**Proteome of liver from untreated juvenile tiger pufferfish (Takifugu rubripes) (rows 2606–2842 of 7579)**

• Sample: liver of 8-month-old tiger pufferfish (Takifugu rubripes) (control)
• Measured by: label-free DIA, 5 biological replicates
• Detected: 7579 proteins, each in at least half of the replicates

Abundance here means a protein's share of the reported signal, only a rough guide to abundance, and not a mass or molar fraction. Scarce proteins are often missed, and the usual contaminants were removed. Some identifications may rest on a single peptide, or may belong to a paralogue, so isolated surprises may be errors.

Rank	Gene or accession	Accession	Description	Amount (ppm)	Detected in
2606	ppl	A0A674N6T5	Periplakin	30	5/5
2607	eif2b1	H2VDX0	Translation initiation factor eIF2B subunit alpha	30	5/5
2608	abhd11	H2TLP5	sn-1-specific diacylglycerol lipase ABHD11	30	5/5
2609	A0A674PS24	A0A674PS24	PDZ domain-containing protein	30	5/5
2610	clic2	H2TGL0	Chloride intracellular channel protein	30	5/5
2611	LOC101079281	H2STP4	Coronin	30	5/5
2612	COG5	A0A674MPU1	Conserved oligomeric Golgi complex subunit 5	30	5/5
2613	LOC105419868	A0A674M9T4	Kallikrein-8-like	30	5/5
2614	mrps34	H2SI14	Mitochondrial ribosomal protein S34	30	5/5
2615	A0A674NIC1	A0A674NIC1	Uncharacterized protein	30	5/5
2616	gpc4	H2SGP7	Glypican 4	30	5/5
2617	LOC101074667	A0A674N753	Serine/arginine-rich splicing factor 2	30	5/5
2618	cldn26	Q6E5S4	Claudin	30	5/5
2619	ccdc124	H2TMA7	Coiled-coil domain containing 124	30	5/5
2620	LOC105419671	A0A3B5KBQ4	Deoxyribonuclease-2-alpha	30	5/5
2621	gps1	A0A674NWF2	G protein pathway suppressor 1	30	5/5
2622	crkl	H2SA07	CRK like proto-oncogene, adaptor protein	30	5/5
2623	SLC25A42	A0A674N1B3	Mitochondrial coenzyme A transporter SLC25A42	30	5/5
2624	H2RPX4	H2RPX4	ER membrane protein complex subunit 6	30	5/5
2625	LOC101066037	A0A674MHT1	Protein 4.1	30	5/5
2626	gprc5c	H2RZ63	G protein-coupled receptor class C group 5 member C	30	5/5
2627	tsr1	H2SF96	Pre-rRNA-processing protein TSR1 homolog	30	5/5
2628	H2VC08	H2VC08	NPC intracellular cholesterol transporter 2	30	5/5
2629	abi1	A0A3B5K092	Abl interactor 1	30	5/5
2630	A0A674MS31	A0A674MS31	Crooked neck pre-mRNA splicing factor 1	30	5/5
2631	fxn	A0A3B5KW58	Frataxin, mitochondrial	30	5/5
2632	Mtx2b	A0A3B5K5U4	Metaxin 2	30	5/5
2633	LOC101079640	A0A674PI44	Aldose 1-epimerase	30	5/5
2634	LOC101076471	A0A674MFK2	Cyclic AMP-responsive element-binding protein 1	30	5/5
2635	pithd1	A0A3B5JZZ0	PITH domain containing 1	29	5/5
2636	gchfr	A0A3B5KIQ5	GTP cyclohydrolase 1 feedback regulatory protein	29	5/5
2637	COX14	A0A3B5KJU1	Cytochrome c oxidase assembly protein COX14 homolog	29	5/5
2638	polr2d	A0A674NY33	RNA polymerase II subunit D	29	5/5
2639	tomm34	H2UPG5	Translocase of outer mitochondrial membrane 34	29	5/5
2640	LOC101072864	A0A674PI38	procollagen galactosyltransferase	29	5/5
2641	mrps22	H2T534	Mitochondrial ribosomal protein S22	29	5/5
2642	LOC101063828	A0A3B5KB89	AP-1 complex subunit mu-2	29	5/5
2643	snx7	A0A674MAE1	Sorting nexin 7	29	5/5
2644	sart3	A0A674MDT1	Spliceosome associated factor 3, U4/U6 recycling protein	29	5/5
2645	actl6a	A0A674MKL6	Actin like 6A	29	5/5
2646	noc2l	A0A674N5P1	NOC2 like nucleolar associated transcriptional repressor	29	5/5
2647	LOC101077456	A0A674NQG6	ferroxidase	29	5/5
2648	PAK3	A0A674MNP2	non-specific serine/threonine protein kinase	29	5/5
2649	A0A674N3M7	A0A674N3M7	Signal recognition particle 19 kDa protein	29	5/5
2650	yipf1	A0A674MKP4	Protein YIPF	29	5/5
2651	A0A674MAY6	A0A674MAY6	Ras-related GTP-binding protein	29	5/5
2652	RAB8A	A0A674P6M7	RAB8A, member RAS oncogene family	29	5/5
2653	appl2	A0A3B5K623	Adaptor protein, phosphotyrosine interacting with PH domain and leucine zipper 2	29	5/5
2654	rab3gap1	A0A674MAR5	Rab3 GTPase-activating protein catalytic subunit	29	5/5
2655	LOC101074217	A0A674PP85	Casein kinase II subunit beta	29	5/5
2656	A0A674NCJ0	A0A674NCJ0	RBR-type E3 ubiquitin transferase	29	5/5
2657	LOC101064326	A0A3B5KDA6	Protein FAM49A-like	29	5/5
2658	LOC101070405	A0A674MBR9	Ras suppressor protein 1	29	5/5
2659	vrk1	A0A3B5KKX4	non-specific serine/threonine protein kinase	29	5/5
2660	A0A674MHT0	A0A674MHT0	NACHT domain-containing protein	29	5/5
2661	ZnT-1	A0A674N1B4	Solute carrier family 30 member 1a	29	5/5
2662	parp14rs4	A0A674N5N7	Poly [ADP-ribose] polymerase	29	5/5
2663	commd3	H2SDW4	COMM domain-containing protein 3	29	5/5
2664	B7-H1/DC	B9ZZN5	B7-H1/DC	29	4/5
2665	ppwd1	A0A3B5K3P7	peptidylprolyl isomerase	29	5/5
2666	ppp4c	A0A674NUH2	Serine/threonine-protein phosphatase	29	5/5
2667	NEMF	H2U7X5	Nuclear export mediator factor	29	5/5
2668	rbm45	H2SL87	RNA binding motif protein 45	29	5/5
2669	syk	A0A674MDL0	Tyrosine-protein kinase	29	5/5
2670	OSBPL11	A0A674NNR4	Oxysterol-binding protein	29	5/5
2671	LOC101072459	A0A674MF76	BAR/IMD domain-containing adapter protein 2	29	5/5
2672	RAD50	H2S8G2	RAD50 double strand break repair protein	29	5/5
2673	LOC101075179	H2UP95	Laminin subunit beta-1-like	29	5/5
2674	LOC101076035	A0A674MI88	Tight junction protein ZO-2-like	29	5/5
2675	H2T982	H2T982	Plasmalemma vesicle associated protein a	29	5/5
2676	SKIC3	H2RXP3	Tetratricopeptide repeat domain 37	29	5/5
2677	SMURF1	A0A674P715	E3 ubiquitin-protein ligase	29	5/5
2678	tstd3	A0A674N4B5	Sulfurtransferase	29	5/5
2679	PPIP5K1	A0A674N330	Inositol hexakisphosphate and diphosphoinositol-pentakisphosphate kinase	29	5/5
2680	arl6ip4	H2TL98	ADP-ribosylation factor-like protein 6-interacting protein 4	29	5/5
2681	LOC115246429	A0A674NUA3	Mitochondrial basic amino acids transporter	29	4/5
2682	TDP2	H2U0X2	Tyrosyl-DNA phosphodiesterase 2	29	5/5
2683	ciao2a	A0A674MQG9	Cytosolic iron-sulfur assembly component 2A	29	5/5
2684	LOC115249830	A0A674N930	Ig-like domain-containing protein	29	5/5
2685	A0A3B5K306	A0A3B5K306	Pre-mRNA-splicing factor RBM22	29	5/5
2686	ftsj3	A0A3B5JZH0	pre-rRNA processing protein FTSJ3	29	5/5
2687	yipf6	A0A674N3R8	Protein YIPF	29	5/5
2688	LOC101076304	H2UYN0	Transmembrane emp24 domain-containing protein 5	29	5/5
2689	H2SSK6	H2SSK6	Large ribosomal subunit protein bL21m	29	5/5
2690	TMEM63B	A0A674NC84	CSC1-like protein 2	29	5/5
2691	GOLM1	A0A3B5KL43	Golgi membrane protein 1	29	5/5
2692	LOC101069688	A0A3B5KKM8	Trichohyalin-like	29	5/5
2693	tpst1	H2SNT6	Protein-tyrosine sulfotransferase	29	5/5
2694	H2RU59	H2RU59	LRRCT domain-containing protein	28	5/5
2695	lrrc47	A0A674MHC8	Leucine rich repeat containing 47	28	5/5
2696	LOC101072346	H2TV93	Lissencephaly-1 homolog	28	5/5
2697	LOC101066291	A0A674MJD6	Guanine nucleotide-binding protein subunit alpha	28	5/5
2698	impad1	H2T0G9	inositol-phosphate phosphatase	28	5/5
2699	ctnnb1	A0A3B5K0P3	Catenin beta-1	28	5/5
2700	ITGA2	A0A674MGG7	Integrin subunit alpha 2	28	5/5
2701	A0A674NI50	A0A674NI50	N(6)-L-threonylcarbamoyladenine synthase	28	5/5
2702	pdcd6	A0A3B5KUW4	Programmed cell death 6	28	5/5
2703	H2SKS6	H2SKS6	Laminin, alpha 4	28	5/5
2704	LOC101076341	A0A3B5KK09	Zinc finger protein 883-like	28	5/5
2705	LOC101072030	A0A3B5K2V2	Neuronal-specific septin-3-like	28	5/5
2706	LOC101067675	H2TMM5	Multiple inositol polyphosphate phosphatase 1	28	5/5
2707	LOC101062063	H2SC19	Betaine--homocysteine S-methyltransferase 1	28	5/5
2708	imp3	A0A3B5KBQ6	IMP U3 small nucleolar ribonucleoprotein 3	28	5/5
2709	rab41	A0A674NA47	RAB41, member RAS oncogene family	28	4/5
2710	cdc42bpb	A0A674NM00	non-specific serine/threonine protein kinase	28	5/5
2711	A0A674P0E2	A0A674P0E2	Ethanolamine-phosphate phospho-lyase	28	5/5
2712	H2SU74	H2SU74	Uncharacterized protein	28	5/5
2713	CCNK	A0A3B5KEW8	Cyclin K	28	5/5
2714	ptges2	H2SXF4	Prostaglandin E synthase 2	28	5/5
2715	A0A6D2XSD2	A0A6D2XSD2	Myotubularin related protein 9	28	5/5
2716	LOC101063965	H2UNM6	Golgi apparatus protein 1	28	5/5
2717	LOC101071155	H2U9S4	Peroxisomal succinyl-coenzyme A thioesterase-like	28	5/5
2718	A0A674MM83	A0A674MM83	V-rel avian reticuloendotheliosis viral oncogene homolog A	28	5/5
2719	LOC101071528	H2TKN7	receptor protein-tyrosine kinase	28	5/5
2720	CLIP1	H2T2V1	CAP-GLY domain containing linker protein 1a	28	5/5
2721	LOC101067303	A0A674N1L6	Integrin beta	28	5/5
2722	mecr	A0A674MWF7	Enoyl-[acyl-carrier-protein] reductase, mitochondrial	28	5/5
2723	mrps5	A0A674NK15	Small ribosomal subunit protein uS5m	28	5/5
2724	stk38l	A0A674MJC0	Serine/threonine kinase 38 like	28	5/5
2725	POLR2A	A0A674MEV9	DNA-directed RNA polymerase subunit	28	5/5
2726	LOC101078365	A0A674MDR6	MOB-like protein phocein	28	5/5
2727	tardbpb	H2U0Q0	TAR DNA-binding protein 43	28	5/5
2728	LOC101064950	A0A674MK23	DnaJ homolog subfamily C member 1-like	28	5/5
2729	LOC101069875	A0A674MU59	Transmembrane emp24 domain-containing protein 4	28	5/5
2730	MYO1B	A0A674NAL4	Myosin IB	28	5/5
2731	rwdd1	A0A674P3B1	RWD domain containing 1	28	5/5
2732	wdfy1	H2TMU4	WD repeat and FYVE domain containing 1	28	5/5
2733	ccdc22	H2RV50	Coiled-coil domain-containing protein 22	28	5/5
2734	A0A3B5JZL2	A0A3B5JZL2	Protein HGH1 homolog	28	5/5
2735	LOC101068864	H2S7J8	Scaffold attachment factor B2-like	28	5/5
2736	LOC101066041	H2SZU7	Direct IAP-binding protein with low pI	28	5/5
2737	parp10	A0A674NWM2	Poly [ADP-ribose] polymerase	28	5/5
2738	mrpl1	H2SC89	Mitochondrial ribosomal protein L1	28	5/5
2739	LOC101072139	A0A3B5KGN3	O-acyltransferase	28	5/5
2740	A0A3B5KHY2	A0A3B5KHY2	Actin related protein 3	28	5/5
2741	LOC101072304	H2SLK9	Transmembrane protein 106B	28	5/5
2742	araf	H2RWC6	non-specific serine/threonine protein kinase	28	5/5
2743	LOC101075233	A0A674MUU6	Alpha-parvin	28	5/5
2744	TMX3	A0A674MSI0	protein disulfide-isomerase	28	5/5
2745	LOC101078575	A0A674M9R1	Phosphoinositide phospholipase C	27	5/5
2746	SMARCC2	A0A674MDE7	SWI/SNF related, matrix associated, actin dependent regulator of chromatin subfamily c member 2	27	5/5
2747	LOC777992	A0A674MPQ1	Myosin-10	27	5/5
2748	LOC105416506	A0A674MBG1	Properdin-like	27	5/5
2749	A0A674NE81	A0A674NE81	Golgi integral membrane protein 4a	27	5/5
2750	GOLGA4	A0A674MRN9	Golgin A4	27	5/5
2751	LOC101079797	A0A674PKE1	Histidine-rich glycoprotein-like	27	4/5
2752	UTRN	H2VBV4	Dystrophin	27	5/5
2753	LOC101076077	A0A674NBS5	Elongation factor 1-delta	27	5/5
2754	LOC101079983	H2V8X8	Protein farnesyltransferase subunit beta	27	5/5
2755	grhpra	H2TGU6	Glyoxylate reductase/hydroxypyruvate reductase a	27	5/5
2756	lig3	A0A674MUV3	DNA ligase	27	5/5
2757	txnl1	A0A674P9N3	Thioredoxin like 1	27	5/5
2758	LOC101068748	A0A3B5KLJ6	poly(ADP-ribose) glycohydrolase	27	5/5
2759	dcps	A0A3B5KFN8	m7GpppX diphosphatase	27	5/5
2760	mrpl15	H2T1U6	Large ribosomal subunit protein uL15m	27	5/5
2761	UGGT2	A0A674MJF5	UDP-glucose glycoprotein glucosyltransferase 2	27	5/5
2762	pum1	A0A3B5K3B6	Pumilio RNA binding family member 2	27	5/5
2763	wasf2	A0A674MIS2	Wiskott-Aldrich syndrome protein family member	27	5/5
2764	EEA1	A0A3B5KI55	Early endosome antigen 1	27	5/5
2765	fam98b	H2UE24	Family with sequence similarity 98 member B	27	5/5
2766	lin7c	A0A674NGI0	Protein lin-7 homolog	27	5/5
2767	mrpl37	H2SG93	Large ribosomal subunit protein mL37	27	5/5
2768	LOC100653419	A0A674MDR9	Prominin 1 b	27	5/5
2769	LOC101062289	A0A3B5KGY0	Nucleolysin TIA-1-like	27	5/5
2770	mrpl17	A0A674MDK4	Large ribosomal subunit protein bL17m	27	5/5
2771	LOC101064418	A0A674MPV9	Carboxylic ester hydrolase	27	5/5
2772	NUP54	A0A674NAD5	Nucleoporin 54	27	5/5
2773	A0A3B5KLZ7	A0A3B5KLZ7	RRM domain-containing protein	27	5/5
2774	LOC101061268	H2UAJ1	RNA-binding protein 4.1-like	27	5/5
2775	fxr1	A0A674MA19	FMR1 autosomal homolog 1	27	5/5
2776	spryd7	A0A3B5JZC2	SPRY domain-containing protein 7	27	5/5
2777	dnaja3	A0A674MDG4	DnaJ heat shock protein family (Hsp40) member A3	27	5/5
2778	ABCA3	A0A674MMG1	ATP binding cassette subfamily A member 3	27	5/5
2779	LOC101062767	H2UV14	Rab-interacting lysosomal protein	27	5/5
2780	AK3	H2TQ17	GTP:AMP phosphotransferase AK3, mitochondrial	27	5/5
2781	PKP3	A0A3B5KLZ1	Plakophilin-3-like	27	5/5
2782	nono	H2SLS9	Non-POU domain containing octamer binding	27	5/5
2783	LOC101069277	A0A674MHB2	Ras-related protein Rab-14	27	5/5
2784	mrps35	H2UYV5	Mitochondrial ribosomal protein S35	27	5/5
2785	LOC101068514	A0A3B5K8J5	28 kDa heat- and acid-stable phosphoprotein-like	27	5/5
2786	pak1ip1	H2TN43	PAK1 interacting protein 1	27	5/5
2787	A0A3B5JXI4	A0A3B5JXI4	WASP like actin nucleation promoting factor b	27	5/5
2788	sf3b6	A0A3B5JWG7	Splicing factor 3b subunit 6	27	5/5
2789	A0A674MD60	A0A674MD60	KRR1 small subunit processome component	27	5/5
2790	sdf4	A0A674MTL2	45 kDa calcium-binding protein	27	5/5
2791	A0A674NH99	A0A674NH99	G domain-containing protein	27	5/5
2792	dhrs7	H2TN82	Dehydrogenase/reductase 7	27	5/5
2793	msrb2	H2RVH9	Peptide-methionine (R)-S-oxide reductase	27	5/5
2794	LOC101066849	A0A674ME82	Interferon-inducible GTPase 5-like	27	5/5
2795	TACO1	A0A674NS06	Translational activator of cytochrome c oxidase 1	27	5/5
2796	eif4e2	H2UJV2	Eukaryotic translation initiation factor 4E family member 2	27	5/5
2797	METAP2	A0A674PF23	Methionine aminopeptidase 2	27	5/5
2798	grwd1	A0A674PMH6	Glutamate-rich WD repeat-containing protein 1	27	5/5
2799	timm8a	Q90YI5	Mitochondrial import inner membrane translocase subunit Tim8 A	27	5/5
2800	LOC101076193	H2SFE9	Protein rapunzel-like	27	5/5
2801	LOC101066313	A0A3B5JXA7	Ribosomal RNA-processing protein 40	27	5/5
2802	psme3	A0A3B5K390	Proteasome activator complex subunit 3	27	5/5
2803	SART1	A0A3B5K0Q2	Spliceosome associated factor 1, recruiter of U4/U6.U5 tri-snRNP	27	5/5
2804	ik	A0A674MZY7	IK cytokine	26	5/5
2805	MCUB	A0A3B5JUL9	Calcium uniporter regulatory subunit MCUb	26	5/5
2806	L8B319	L8B319	Lipoprotein lipase	26	5/5
2807	A0A3B5K5D2	A0A3B5K5D2	Cysteine protease	26	5/5
2808	TMBIM6	H2RLE6	Transmembrane BAX inhibitor motif-containing protein 6	26	5/5
2809	A0A3B5JZL3	A0A3B5JZL3	Tubulin alpha chain	26	5/5
2810	H2T5U0	H2T5U0	Zinc finger CCHC domain-containing protein 8	26	5/5
2811	nup133	H2SG94	Nucleoporin 133	26	5/5
2812	A0A674MEN9	A0A674MEN9	Cilia- and flagella-associated protein 20	26	5/5
2813	PRKCB	A0A674MDT8	Protein kinase C	26	5/5
2814	mmab	A0A3B5JZE5	Metabolism of cobalamin associated B	26	5/5
2815	smarca5	H2UGJ2	SWI/SNF related, matrix associated, actin dependent regulator of chromatin, subfamily a, member 5	26	5/5
2816	MAN1A1	A0A674MLD5	alpha-1,2-Mannosidase	26	5/5
2817	chchd2	H2URY2	Coiled-coil-helix-coiled-coil-helix domain containing 2	26	5/5
2818	gda	A0A674MB57	Guanine deaminase	26	5/5
2819	khsrp	A0A674P4Q9	KH-type splicing regulatory protein	26	5/5
2820	nars2	H2UCD0	asparagine--tRNA ligase	26	5/5
2821	zpr1	A0A674NAX8	ZPR1 zinc finger	26	5/5
2822	gkap1	H2TUF1	G kinase anchoring protein 1	26	5/5
2823	GNAS	A0A674MMS2	Guanine nucleotide-binding protein G(s) subunit alpha	26	5/5
2824	myh11a	A0A674N5Y4	Myosin-11	26	5/5
2825	TPP2	H2V4J0	Tripeptidyl-peptidase 2	26	5/5
2826	igbp1	H2RQ73	Immunoglobulin (CD79A) binding protein 1	26	5/5
2827	aste1	H2TFT9	Asteroid homolog 1	26	5/5
2828	H2U1X2	H2U1X2	2-aminoethanethiol (cysteamine) dioxygenase b	26	5/5
2829	A0A674MC29	A0A674MC29	NACHT domain-containing protein	26	5/5
2830	CLTB	H2RY27	Clathrin light chain	26	5/5
2831	LOC101080058	A0A674PNP1	Cytochrome c oxidase subunit 5A, mitochondrial	26	5/5
2832	TXNRD2	A0A674NKF9	thioredoxin-disulfide reductase	26	5/5
2833	mrpl47	H2V7B6	Large ribosomal subunit protein uL29m	26	5/5
2834	EEF1E1	H2SR09	Eukaryotic translation elongation factor 1 epsilon 1	26	5/5
2835	A0A674MZK9	A0A674MZK9	Laminin, gamma 1	26	5/5
2836	LOC101073228	A0A3B5KM47	Probable 2-ketogluconate reductase	26	5/5
2837	UBR4	A0A3B5K7H4	Ubiquitin protein ligase E3 component n-recognin 4	26	5/5
2838	LOC101079670	A0A3B5K6Y7	Tumor susceptibility gene 101 protein-like	26	5/5
2839	rsl1d1	H2V2N0	Large ribosomal subunit protein uL1	26	5/5
2840	Q98897	Q98897	Heat shock protein family A (Hsp70) member 2	26	5/5
2841	pigs	A0A674N8L0	Phosphatidylinositol glycan anchor biosynthesis class S	26	5/5
2842	LOC101075995	A0A674NA37	Deoxyribodipyrimidine photo-lyase	26	5/5